== CD84 – SLAM family member 5, Homo sapiens ==

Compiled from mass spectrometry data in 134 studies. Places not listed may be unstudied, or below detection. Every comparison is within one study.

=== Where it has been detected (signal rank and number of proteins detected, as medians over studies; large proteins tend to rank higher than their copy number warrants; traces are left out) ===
platelets | no. 400 of 3100 (7 studies, 260 to 810)
blood platelets | no. 430 of 2600 (4 studies, 340 to 1000)
urine | no. 280 of 1100 (11 studies, middle half 230 to 330)
microglia | no. 1100 of 7200 (1 study)
blood plasma | no. 380 of 750 (2 studies, 150 to 610)
cerebral thrombus | no. 370 of 530 (1 study)
monocyte-derived macrophages | no. 1100 of 5000 (8 studies, middle half 990 to 1300)
thrombus | no. 650 of 1200 (1 study)
cerebrospinal fluid | no. 680 of 1200 (2 studies, 320 to 1000)
skin-derived mast cells | no. 1300 of 4100 (1 study)
iPSC-derived macrophages | no. 1400 of 4500 (4 studies, 760 to 3000)
circulating osteoprogenitor cells | no. 1100 of 2900 (1 study)
amniotic fluid | no. 890 of 1700 (2 studies, 840 to 940)
macrophages | no. 1300 of 3600 (2 studies, 1200 to 1500)
peripheral blood mononuclear cells | no. 1900 of 6300 (3 studies, 780 to 3300)
monocyte-derived mature dendritic cells | no. 1600 of 3900 (1 study)
carotid atherosclerotic plaque | no. 1700 of 4400 (1 study)
monocyte-derived mature dendritic cells (Homo sapiens with Human alphaherpesvirus 2) | no. 1600 of 3900 (1 study)
bronchoalveolar lavage fluid | no. 1900 of 4600 (1 study)
mature monocyte-derived dendritic cells | no. 1700 of 3800 (1 study)
sonicate fluid | no. 1500 of 2700 (1 study)
mature monocyte-derived dendritic cells (Homo sapiens with human herpesvirus 2) | no. 1800 of 3800 (1 study)
monocyte-derived mature dendritic cells (Homo sapiens with Human alphaherpesvirus 1) | no. 1900 of 3900 (1 study)
HEL cells | no. 2400 of 5500 (1 study)
mature monocyte-derived dendritic cells (Homo sapiens with human herpesvirus 1) | no. 2000 of 3800 (1 study)
iPSC-derived microglia | no. 2300 of 4800 (4 studies, 840 to 2900)
skull | no. 2000 of 3300 (1 study)
HSB-2 cells | no. 2100 of 3300 (1 study)
blood | no. 2100 of 3400 (1 study)
CD8+ T cell clones | no. 1900 of 2800 (1 study)
spleen | no. 2100 of 3200 (1 study)
LOUCY cells | no. 2300 of 3600 (1 study)
MOLT-16 cells | no. 2200 of 3400 (1 study)
THP-1 macrophages | no. 2800 of 5500 (4 studies, 1700 to 3400)
THP-1 cells | no. 2700 of 4800 (3 studies, 2200 to 2800)
occipital artery | no. 2500 of 4200 (1 study)
CD34+ bone marrow cells | no. 2700 of 4100 (1 study)
vertebra | no. 3200 of 5700 (1 study)
peripheral blood leukemia cells | no. 3200 of 5700 (2 studies, 3200 to 3300)
pleura | no. 3200 of 5500 (1 study)
MOLT-4 cells | no. 3100 of 5000 (1 study)
AML blasts | no. 3200 of 5000 (1 study)
vertebra bone marrow | no. 3400 of 5400 (1 study)
KG-1 cells | no. 3600 of 6000 (1 study)
MEG-01 cells | no. 4000 of 7300 (2 studies, 3500 to 4400)
NALM-6 cells | no. 4400 of 8100 (1 study)
T cells | no. 3500 of 5100 (1 study)
OCI-Ly1 cells | no. 4400 of 7900 (1 study)
pelvis bone marrow | no. 3700 of 5500 (1 study)
pelvis | no. 3700 of 5400 (1 study)
MM1 cells | no. 3900 of 5900 (1 study)
T-ALL cells | no. 4500 of 7500 (1 study)
leukemic stem/progenitor cells | no. 4700 of 7800 (1 study)
synovial membrane | no. 4400 of 7000 (1 study)
SET-2 cells | no. 4100 of 5900 (1 study)
CD4+ T cells | no. 4700 of 7700 (1 study)
CD8+ CAR-T cells | no. 4400 of 6400 (1 study)
KBM-7 cells | no. 4900 of 7500 (1 study)
Jurkat cells | no. 5100 of 8100 (4 studies, 2700 to 5500)
thoracic aorta | no. 4800 of 6800 (1 study)
colon organoids | no. 5000 of 7400 (1 study)
K562 cells | no. 5000 of 7300 (3 studies, 3500 to 5700)
liver metastasis | no. 4900 of 7000 (1 study)
mobilized peripheral blood CD34+ cells | no. 5700 of 8300 (1 study)
lung | no. 6200 of 9800 (2 studies, 5500 to 7000)
head and neck squamous cell carcinoma tumor | no. 6200 of 9200 (1 study)

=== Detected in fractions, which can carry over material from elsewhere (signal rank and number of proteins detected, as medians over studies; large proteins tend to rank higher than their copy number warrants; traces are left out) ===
BJAB cells, cell surface | no. 58 of 940 (1 study)
BEL-1 cells, cell surface | no. 150 of 2300 (1 study)
THP-1 cells, cell surface | no. 95 of 540 (1 study)
KOPN-8 cells, cell surface | no. 190 of 2100 (1 study)
B-ALL cell lines, cell surface | no. 160 of 750 (1 study)
P493-6 cells, membranes | no. 320 of 2700 (1 study)
monocyte-derived macrophages, cell surface | no. 190 of 890 (1 study)
monocytes, cell surface | no. 150 of 500 (1 study)
SUP-B15 cells, cell surface | no. 330 of 2300 (1 study)
monocyte-derived macrophages, culture medium | no. 250 of 930 (1 study)
EBV B lymphoblastoid cells, cell surface | no. 470 of 2700 (1 study)
blood plasma, depleted of abundant proteins | no. 520 of 2600 (4 studies, 280 to 700)
platelets, secretome | no. 490 of 1900 (1 study)
blood plasma, extracellular vesicles | no. 600 of 2700 (2 studies, 560 to 650)
urine, extracellular vesicles | no. 590 of 2200 (2 studies, 480 to 700)
MOLM-14 cells, extracellular vesicles | no. 810 of 2800 (1 study)
plasma cells, cell surface | no. 990 of 3500 (1 study)

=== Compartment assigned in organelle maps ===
plasma membrane | THP-1 cells
nucleus (UniProt gives cell membrane) | NCI-H1975 cells

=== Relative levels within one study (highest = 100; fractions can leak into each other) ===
haematopoietic and lymphoid cancer cell lines 100, central nervous system cancer cell lines 4, bone cancer cell lines 4, soft tissue cancer cell lines 3, down to pleura cancer cell lines 2
BEL-1 cells cell surface 100, KOPN-8 cells cell surface 74, SUP-B15 cells cell surface 36, EBV B lymphoblastoid cells cell surface 32, down to BV-173 cells cell surface 6
MOLT-16 cells 100, CCRF-HSB-2 cells 85, P12-ICHIKAWA cells 75, MN-60 cells 68, down to ALL-PO cells 7

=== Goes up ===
low molecular weight protein fraction of human serum | gastric carcinoma after surgery vs healthy controls | 1.5x (n=13)
primary chronic lymphocytic leukemia B cells from peripheral blood of patients, cultured ex vivo | 24 h after BCR stimulation vs before stimulation | 2x (n=6)
primary chronic lymphocytic leukemia B cells from peripheral blood of patients, cultured ex vivo | 48 h after BCR stimulation vs before stimulation | 3.3x (n=6)
primary chronic lymphocytic leukemia B cells from peripheral blood of patients, cultured ex vivo | 96 h after BCR stimulation vs before stimulation | 9.3x (n=6)
liver tissue of adults | autoimmune hepatitis vs metabolic dysfunction-associated steatotic liver disease | 1.5x (n=15)
human macrophages cultured on type I collagen | M2a vs M1 polarization, both in 2D culture | 2.5x (n=2)
monocyte-derived myeloid cells from healthy human blood donors | CAF-induced MDSC vs immature dendritic cells | 6.1x (n=3)
human OCI-Ly8 diffuse large B cell lymphoma cells | DOT1L inhibitor plus EZH2 inhibitor vs DMSO | 1.9x (n=4)
PMA-differentiated human THP-1 macrophages vs human THP-1 cells | PMA-differentiated M0 macrophages vs undifferentiated THP-1 monocytes | 2.3x (n=3)
tissue-engineered human veins | reconditioning with whole blood vs decellularized | 2.4x (n=15)

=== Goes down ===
primary B cells isolated from human peripheral blood and cultured | EBV infection (7 days) vs uninfected | 2.2x (n=3)
large extracellular vesicles isolated from blood plasma of healthy adults | 7 days storage vs immediate processing, citrate tube | 3.3x (n=3)
macrophages differentiated from human induced pluripotent stem cells | IFNγ plus LPS (48 h) vs untreated | 1.8x (n=3)
macrophages differentiated from human induced pluripotent stem cells | IL-4 (48 h) vs untreated | 2x (n=3)
human iPSC-derived macrophages (KOLF2 line) differentiated in culture | LPS (24 h) vs unstimulated | 2.5x (n=3)
human iPSC-derived microglia from healthy control lines | LPS (100 ng/ml, 24 h) vs untreated | 2.5x (n=2, technical repeats)
human K562 chronic myeloid leukemia cells and their imatinib-resistant derivative ImR | imatinib-resistant ImR vs parental K562, both drug-free | 2.3x (n=4)
IL-2 expanded human MAIT cells isolated from blood and cultured | stimulation (anti-CD3/CD28, IL-12, IL-18, 18 h) vs IL-2 only | 3.5x (n=4)
surface proteins of human monocyte-derived macrophages differentiated in culture from CD14+ blood monocytes | interferon gamma (M1 polarisation) vs M-CSF-only control | 2.9x (n=2)
surface proteins of human monocyte-derived macrophages differentiated in culture from CD14+ blood monocytes | interleukin-4 (M2a polarisation) vs M-CSF-only control | 2x (n=2)
in vitro polarized macrophages derived from blood monocytes of healthy donors | M1 polarization (LPS + IFN-gamma) vs M2 polarization (IL-4 + IL-13) | 4.9x (n=3)
sonicate fluid from arthroplasty components removed at revision surgery from people | periprosthetic joint infection vs non-infectious arthroplasty failure | 2.1x (n=24)
in vitro stimulated primary human T cells | chronic vs acute stimulation at day 6 | 7.1x (n=3)
in vitro stimulated primary human T cells | chronic vs acute stimulation at day 8 | 4.7x (n=3)
urine of adult people | CKD stage 3 vs healthy controls | 3.9x (n=6)
urine of adult people | CKD stage 5 vs healthy controls | 14x (n=6)
urine of adult people | CKD stage 5 vs CKD stage 1 | 8.9x (n=9)
urine of people in living kidney transplantation | recipients 4 weeks after transplantation vs donors before transplantation | 1.9x (n=23)

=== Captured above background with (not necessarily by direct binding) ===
anti-galectin-9 immunoprecipitates from human monocyte-derived dendritic cells vs anti-IgG isotype control immunoprecipitates from human monocyte-derived dendritic cells | galectin-9 IP vs isotype IgG IP | quantified only in Gal9 IP (n=3)

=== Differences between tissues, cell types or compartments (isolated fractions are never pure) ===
Homo sapiens CD4+ T cells | membrane/organelle fraction vs cytosol, resting cells | 3.6x higher (n=3)
Homo sapiens cell surface | RS4;11 B-ALL cells vs EBV B lymphoblastoid cells | 4.2x lower (n=3)
Homo sapiens | skull vs pelvis | 1.5x lower (n=15)

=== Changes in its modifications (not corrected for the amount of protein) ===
S293 phosphorylation (Q9UIB8): human BL-2 Burkitt lymphoma cells | 30 min anti-IgM stimulation vs unstimulated, both with DMSO solvent | 1.8x higher (n=2)
Y279 tyrosine phosphorylation (Q9UIB8): human DOHH2 B-cell lymphoma cells | CSK inhibitor (120 min) vs DMSO | 3.1x lower (n=3)
Y279 phosphorylation (Q9UIB8): human K562 chronic myeloid leukemia cells and their imatinib-resistant derivative ImR | imatinib-resistant ImR vs parental K562, both drug-free | 4.5x lower (n=4)
Y279 tyrosine phosphorylation (Q9UIB8): human TMD8 B-cell lymphoma cells | CSK inhibitor (120 min) vs DMSO | 3.6x lower (n=3)
Y296 phosphotyrosine (Q9UIB8): washed blood platelets from healthy adult volunteers | CRP-XL (10 µg/ml, 5 min) vs resting | 1.5x lower (n=5)
Y296 phosphorylation (Q9UIB8): human K562 chronic myeloid leukemia cells and their imatinib-resistant derivative ImR | imatinib-resistant ImR vs parental K562, both drug-free | 7.2x lower (n=4)
Y316 phosphorylation (Q9UIB8): human K562 chronic myeloid leukemia cells and their imatinib-resistant derivative ImR | imatinib-resistant ImR vs parental K562, both drug-free | 4.9x lower (n=4)
Y316 tyrosine phosphorylation (Q9UIB8): human TMD8 B-cell lymphoma cells expressing analog-sensitive CSK-T266G | 3-IB-PP1 (15 min) vs DMSO | 1.8x higher (n=2)
Y316 tyrosine phosphorylation (Q9UIB8): human TMD8 B-cell lymphoma cells | CSK inhibitor (15 min) vs DMSO | 2.6x higher (n=3)
Y341 phosphorylation (Q9UIB8): human SU-DHL-4 cells | additional 10% serum (10 min) vs untreated | 2.1x lower (n=4)
Y341 tyrosine phosphorylation (Q9UIB8): human TMD8 B-cell lymphoma cells expressing analog-sensitive CSK-T266G | 3-IB-PP1 (15 min) vs DMSO | 3.4x higher (n=2)
Y341 tyrosine phosphorylation (Q9UIB8): human TMD8 B-cell lymphoma cells expressing analog-sensitive CSK-T266G | 3-IB-PP1 (120 min) vs DMSO | 1.7x higher (n=2)